== NADP-dependent glyceraldehyde-3-phosphate dehydrogenase (Os08g0440800), Oryza sativa ==

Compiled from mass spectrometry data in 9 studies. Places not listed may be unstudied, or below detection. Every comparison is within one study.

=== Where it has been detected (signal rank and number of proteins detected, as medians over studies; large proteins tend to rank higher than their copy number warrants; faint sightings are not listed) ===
seedling: rank 120 of 4200 (1 study)
leaf: rank 170 of 6800 (6 studies, 120 to 960)
shoot: rank 430 of 4300 (1 study)
shoot (Oryza sativa with Rhizoctonia solani): rank 430 of 4300 (1 study)
leaf (Oryza sativa with Schizotetranychus oryzae): rank 160 of 510 (1 study)
seed: rank 980 of 6000 (1 study)
cultured cells: rank 690 of 1900 (1 study)

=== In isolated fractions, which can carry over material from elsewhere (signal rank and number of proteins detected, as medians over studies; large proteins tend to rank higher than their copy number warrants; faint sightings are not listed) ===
shoot, extracellular vesicles: rank 910 of 3900 (1 study)